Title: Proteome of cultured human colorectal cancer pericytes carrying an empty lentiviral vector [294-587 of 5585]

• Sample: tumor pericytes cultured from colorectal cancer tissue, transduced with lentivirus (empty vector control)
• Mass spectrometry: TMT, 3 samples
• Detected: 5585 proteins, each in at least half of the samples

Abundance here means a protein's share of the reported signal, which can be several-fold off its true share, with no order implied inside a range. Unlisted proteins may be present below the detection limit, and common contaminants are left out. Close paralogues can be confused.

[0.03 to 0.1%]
• AAAS
• AARS1
• ABCE1
• ACO2
• ACSL3
• ACSL4
• ACTR2
• ACTR3
• ADAM15
• ADAR
• ADH5
• AGFG1
• AHSA1
• AK2
• AKAP12
• ALDH18A1
• ALDOC
• ANAPC1
• ANPEP
• ANXA11
• ANXA4
• AP2A1
• AP2B1
• APEX1
• ARCN1
• ARHGDIA
• ARPC2
• ASPH
• ATAD3A
• ATL2
• ATP5F1C
• ATP5PO
• CACYBP
• CAD
• CAND1
• CAPN2
• CAPNS1
• CAPRIN1
• CAPZB
• CAV1
• CAVIN1
• CBR1
• CCDC6
• CCN2
• CD44
• CEP170
• CKAP5
• CLUH
• CNN3
• COLGALT1
• COPB1
• COPB2
• COPG1
• CORO1C
• COTL1
• COX4I1
• CSDE1
• CSTB
• CTPS1
• CTSB
• CTSD
• CTTN
• CYB5R3
• CYFIP1
• DBN1
• DDB1
• DDOST
• DDX1
• DHX30
• DSTN
• ECPAS
• EEA1
• EFTUD2
• EHD1
• EHD2
• EIF2AK2
• EIF2S3
• EIF3B
• EIF3C
• EIF3D
• EIF3E
• EIF3F
• EIF4A3
• EIF5B
• ELAVL1
• EPHX1
• ERO1A
• ERP29
• ETF1
• ETFB
• EZR
• FABP5
• FARSB
• FBL
• FERMT2
• FH
• FKBP10
• FN1
• FSCN1
• FTH1
• FTL
• FUBP1
• FUS
• FXR2
• G3BP1
• GARS1
• GART
• GLG1
• GLO1
• GMPS
• GNB1
• GSPT1
• H2AZ2
• H3-7
• HADHB
• HARS1
• HDGF
• HEATR1
• HK2
• HNRNPAB
• HNRNPF
• HNRNPUL1
• HNRNPUL2
• HSD17B4
• HSPB1
• HSPH1
• HYOU1
• IFI16
• IFIT1
• IFIT3
• ILF2
• IMMT
• IPO5
• IPO7
• ISG15
• ITGA5
• KIF5B
• KPNA2
• LAP3
• LARS1
• LETM1
• LGALSL
• LRP1
• LRRC8A
• MACF1
• MAT2A
• MCM2
• MCM3
• MCM4
• MCM5
• MCM7
• MDH1
• MED12
• MGST1
• MKI67
• MT2A
• MYBBP1A
• MYH10
• MYL12B
• NAA15
• NACA
• NAP1L1
• NASP
• NIBAN2
• NME1
• NNMT
• NOP56
• NOP58
• NPEPPS
• NQO1
• NSUN2
• NUDC
• NUMA1
• NUP93
• OAS3
• OGDH
• PALM2AKAP2
• PARK7
• PCBP2
• PCNA
• PDCD11
• PDCD6IP
• PEBP1
• PGD
• PHGDH
• PLIN3
• PLOD3
• PNP
• PNPT1
• PPA1
• PPP1CA
• PRMT1
• PRPF19
• PSMA5
• PSMA6
• PSMA7
• PSMC1
• PSMC2
• PSMC3
• PSMC4
• PSMC5
• PSMD1
• PSMD11
• PSMD12
• PSMD13
• PSMD3
• PSMD6
• PSME1
• PSME3
• PTGES3
• PYGL
• QARS1
• RAB11B
• RAB14
• RAB5C
• RAD23B
• RANBP2
• RANGAP1
• RBBP4
• RBM28
• RCC1
• RCN1
• RDX
• RHOC
• RNF213
• RNH1
• RPL10
• RPL13A
• RPL14
• RPL22
• RPL28
• RPL30
• RPL31
• RPL34
• RPL35
• RPL35A
• RPL36
• RPL9
• RPN2
• RPS10
• RPS17
• RPS21
• RPS28
• RPS7
• RSL1D1
• RTCB
• S100A10
• SAR1A
• SDHA
• SEC31A
• SEPTIN7
• SEPTIN9
• SERBP1
• SET
• SF3A1
• SF3B2
• SLC25A5
• SMC1A
• SMC3
• SNRNP70
• SNRPB
• SNRPD2
• SOD1
• SRM
• SRSF1
• SRSF6
• SRSF7
• SSRP1
• STOM
• STOML2
• STRAP
• SUPT16H
• SYNM
• TARS1
• TGM2
• TMEM43
• TNPO1
• TOMM40
• TPT1
• TRAP1
• TUBB6
• TXNDC5
• U2AF2
• UCHL1
• UGDH
• UGGT1
• UPF1
• VARS1
• VPS35
• XPO1
• YARS1
• YWHAG
• YWHAQ
• ZC3HAV1